TGGT1_233100 – SPFH domain / Band 7 family protein, Toxoplasma gondii [A0A125YWW3]

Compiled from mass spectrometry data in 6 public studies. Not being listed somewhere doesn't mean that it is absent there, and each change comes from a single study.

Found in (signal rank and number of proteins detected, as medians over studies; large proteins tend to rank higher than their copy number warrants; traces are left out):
  tachyzoites | rank 450 of 4400 (3 studies, 380 to 780)
  cultured cells | rank 440 of 2600 (1 study)

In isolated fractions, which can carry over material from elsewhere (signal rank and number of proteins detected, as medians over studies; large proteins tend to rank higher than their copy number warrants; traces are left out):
  tachyzoites, cytoskeleton | rank 95 of 980 (1 study)

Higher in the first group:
  cultured human cells; Toxoplasma gondii infection vs uninfected: quantified only in infected (n=6)